## Proteome of mock-infected mouse cerebellar granule cell layer neurons (1 to 402 of 6033)

Neurons from the granule cell layer of the mouse cerebellum were mock-infected, meaning they received the same inoculum handling without virus, as the baseline for a West Nile virus infection study. Proteins were separated into fractions and identified by label-free shotgun mass spectrometry, with abundance estimated from spectral counts.

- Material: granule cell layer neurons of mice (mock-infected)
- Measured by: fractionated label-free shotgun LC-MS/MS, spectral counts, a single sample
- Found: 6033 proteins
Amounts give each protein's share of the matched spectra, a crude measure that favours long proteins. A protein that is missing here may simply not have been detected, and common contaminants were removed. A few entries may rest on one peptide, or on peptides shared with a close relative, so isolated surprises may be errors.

symbol	amount (%)
Actb/Actg1	1.7
Tuba1a	1.3
Tubb2b	0.9
Gapdh	0.62
Dync1h1	0.52
Atp5f1b	0.52
Vim	0.48
H4c1	0.46
Hspd1	0.44
H2bc3/H2bc4/H2bc7/…	0.43
Eef1a1	0.43
Tubb5	0.43
Tubb2a	0.43
Hsp90ab1	0.42
Hnrnpa2b1	0.41
Map1b	0.37
Vcp	0.36
Uba1	0.36
Hnrnpu	0.36
Hspa8	0.33
Eef2	0.33
Lmnb1	0.32
H3c2/H3-3a/H3-5	0.32
Ckb	0.31
Dpysl2	0.3
Pkm	0.29
Myh10	0.29
Cltc	0.28
Atp5f1a	0.28
Sptan1	0.27
Ywhae	0.27
Eno1	0.25
Hsp90b1	0.25
Ywhaz	0.25
Dpysl3	0.24
Hnrnpk	0.24
Crmp1	0.24
Hsp90aa1	0.24
Atp1a3	0.23
Sfpq	0.23
Tubb3	0.22
Map2	0.22
Actg1	0.22
Hnrnpa1	0.22
Tubb4b	0.22
Macf1	0.21
Cfl1	0.21
Hnrnpa3	0.21
Ncam1	0.21
Matr3	0.2
Nono	0.2
Gfap	0.2
Hnrnpl	0.2
Hnrnph1	0.2
Ppia	0.2
Gnb1	0.2
Hist1h2af/H2ac12/H2ac15/…	0.19
Oxct1	0.19
Sptbn1	0.19
Dhx9	0.19
Tkt	0.18
Fasn	0.18
Mdh2	0.18
Calr	0.18
Cct2	0.17
Hnrnpm	0.17
Vdac1	0.17
Hist2h2aa1/H2ac20	0.17
Hnrnpa0	0.16
Fabp7	0.16
Plec	0.16
H3c1	0.16
Hnrnpd	0.16
Tpi1	0.15
Aldoa	0.15
Gdi1	0.15
Stxbp1	0.15
Uchl1	0.15
Tcp1	0.14
Aldh1l1	0.14
Ncl	0.14
Ywhag	0.14
Idh1	0.14
Atp6v1a	0.14
Hmgb1	0.14
Pdia3	0.14
P4hb	0.14
Myh9	0.13
Tardbp	0.13
Hspa4	0.13
Dbn1	0.13
Atp1a1	0.13
Atp6v1b2	0.13
Top2b	0.13
Cct7	0.13
Aco2	0.13
Atp2a2	0.12
Hnrnpul2	0.12
H1-2	0.12
Dctn1	0.12
Ddx5	0.12
Fabp5	0.11
Cct5	0.11
Kif5c	0.11
Gap43	0.11
Ywhaq	0.11
Cct6a	0.11
Cct4	0.11
Nasp	0.11
Uba52/Rps27a/Ubb/…	0.11
Tubb4a	0.11
Uqcrc1	0.11
Tpr	0.11
Pgk1	0.11
Cct3	0.11
Prpf8	0.1
Dclk1	0.1
Dcx	0.1
Cct8	0.1
Glud1	0.1
Chd4	0.1
Atp1a2	0.1
Dpysl5	0.1
Fscn1	0.1
Srsf1	0.1
Usp5	0.099
Hnrnpab	0.099
Cand1	0.097
Gnao1	0.096
Anp32a	0.095
Myef2	0.095
Ddah2	0.095
Trim28	0.095
Eif4a1	0.094
Ddx39b	0.093
Eprs1	0.093
Snrnp200	0.093
Syncrip	0.093
Rtn4	0.093
Glg1	0.092
Pcbp1	0.092
Ank2	0.092
Flna	0.092
Gnb2	0.092
Rpl9	0.091
Ppp2r1a	0.091
Gdi2	0.091
Tp53bp1	0.091
Rps3a	0.09
Rpl3	0.09
Lrp1	0.089
Smc1a	0.089
Hk1	0.089
Map1a	0.089
Tln1	0.089
Syne1	0.087
Ndufs1	0.086
Psip1	0.086
Acat1	0.086
Rps23	0.084
Syne2	0.083
Rps27a	0.083
Pa2g4	0.082
Lrpprc	0.082
Mdh1	0.082
Ywhab	0.081
Eftud2	0.08
Basp1	0.08
Hnrnpf	0.08
Eif3a	0.079
Prdx2	0.079
Psmd2	0.079
Tpt1	0.079
Rab1a	0.079
Hnrnpc	0.079
Hsph1	0.078
Uqcrc2	0.078
Prpf19	0.077
H1-5	0.077
Dhx15	0.077
Npm1	0.077
Ckap4	0.077
H3-3a/H3-5	0.077
Smc3	0.076
Pc	0.076
Msn	0.076
Aars1	0.076
Ilf3	0.076
Ap2b1	0.076
Psmc3	0.076
Eif5a	0.075
Sf3b1	0.075
Atp2b2	0.075
Ddx17	0.075
Gpi	0.074
Hyou1	0.074
Ogdh	0.073
Ybx1/Ybx2/Ybx3	0.073
Hadha	0.073
Hmgn2	0.072
Psmd1	0.072
Ywhah	0.072
Ap2a2	0.072
Anxa6	0.072
Atp5pd	0.072
Adh5	0.071
Dstn	0.071
Canx	0.071
Map4	0.071
Fubp1	0.071
Khsrp	0.071
Acly	0.071
Stip1	0.07
Sars1	0.07
Fkbp4	0.07
Tmpo	0.07
Pabpc1	0.07
Dpysl4	0.07
Eef1g	0.07
Ktn1	0.069
Psmc4	0.069
Pfn1	0.069
Myo5a	0.069
Sf3b3	0.069
Hnrnph2	0.068
Ruvbl2	0.068
Wdr1	0.068
Snd1	0.068
Dld	0.068
Huwe1	0.067
Fus	0.067
Dst	0.067
Lmnb2	0.067
Acat2	0.067
H1-4	0.067
Pygb	0.067
Prdx1	0.066
Rbmx/Rbmxl1	0.066
Ubr4	0.066
Phgdh	0.066
Safb	0.066
Ppp3ca	0.065
Rrbp1	0.065
Sh3gl2	0.064
Psmc1	0.064
Npepps	0.064
Coro1c	0.064
Atp6v1e1	0.064
Got2	0.064
Ddah1	0.063
Actn4	0.063
Cbx3	0.063
Nbea	0.063
Slc25a4	0.063
Cap1	0.063
Rpl4	0.063
Cs	0.063
Dip2b	0.063
Epb41l1	0.063
Fh	0.062
Pdha1	0.062
Ddb1	0.062
Atrx	0.062
Cep170	0.062
Kpnb1	0.062
Rps7	0.062
Ppp2ca	0.062
Atp5f1d	0.062
Pcbp2	0.061
Pdia4	0.061
Psma6	0.061
Tgm2	0.06
Fat2	0.06
Opa1	0.06
Actr3	0.06
Celf2	0.06
Clasp2	0.059
Kif5b	0.059
Copa	0.059
Idh2	0.059
Eif4h	0.059
Nsf	0.059
Smarca5	0.059
Macroh2a1	0.059
Tomm70	0.058
Psmc2	0.058
Camk2d	0.058
Bdh1	0.058
Lars1	0.057
Lonp1	0.057
Tufm	0.057
Cntn1	0.057
Abat	0.057
Rtcb	0.057
Pafah1b1	0.056
Ranbp2	0.056
Hcfc1	0.056
Atic	0.056
Erc1	0.056
Pgam1	0.055
Stx1b	0.055
Vps35	0.055
Srsf3	0.055
Akap9	0.055
Pdia6	0.054
Gmps	0.054
Rps3	0.054
Prkar2b	0.053
Ckap5	0.053
Uba2	0.053
Ap2a1	0.053
Slc1a3	0.053
Ntm	0.053
Hnrnpdl	0.053
Ilf2	0.053
Ccar2	0.053
Macroh2a2	0.053
Eif4a3	0.053
Atp6v0a1	0.052
Prkcb	0.052
Rdx	0.052
Uggt1	0.052
Ptbp2	0.052
Rbm3	0.052
Rpl5	0.052
Psmc6	0.052
Taldo1	0.052
Ddx1	0.052
Syn1	0.052
Cat	0.052
H1-1	0.052
Srgap2	0.051
Polr2a	0.051
Vars1	0.051
Dnm1l	0.051
Plcb1	0.051
Ctnna2	0.051
Vdac2	0.051
Septin7	0.051
Dars1	0.051
Hmgcs1	0.051
Atp5f1c	0.051
Psmc5	0.051
Ezr	0.051
Glyr1	0.051
Ipo5	0.051
Mybbp1a	0.051
Metap2	0.051
Pdhb	0.05
Rpn1	0.05
Ruvbl1	0.05
Nes	0.05
Rab14	0.05
Dync1i2	0.05
Mapt	0.05
Srcin1	0.05
Atp5po	0.049
Ppib	0.049
Pspc1	0.049
Rbm25	0.049
Cndp2	0.049
Dnm1	0.049
Srrt	0.048
Capza2	0.048
H1-3	0.048
Usp9x	0.048
Psma1	0.048
Dctn2	0.048
Idh3a	0.048
Copg1	0.048
Top1	0.048
Ube2v1	0.048
Rufy3	0.047
Hnrnpll	0.047
Etfa	0.047
Myo18a	0.047
Tpm4	0.047
Hspa4l	0.047
Appl1	0.047
Rbm14	0.047
Nap1l1	0.047
Baz1b	0.047
Aldh18a1	0.046
Psmd14	0.046
Stmn1	0.046
Marcks	0.046
Nop56	0.046
Xpo1	0.046
Parp1	0.045
Acin1	0.045
Sae1	0.045
Sf3a1	0.045
Park7	0.045
Usp7	0.045
Oat	0.045
Ldha	0.045
Dmxl2	0.045
Rps4x	0.045
Cdc5l	0.045
Rala	0.045
Esd	0.045
Cnot1	0.045

Actin and several tubulins lead the list. Neuronal proteins such as beta-III tubulin (Tubb3), MAP2, MAP1B, NCAM1 and the CRMP family (Dpysl2, Dpysl3, Crmp1) rank highly, consistent with developing neurons. Vimentin is also abundant, which may reflect immature neurons or accompanying glial cells.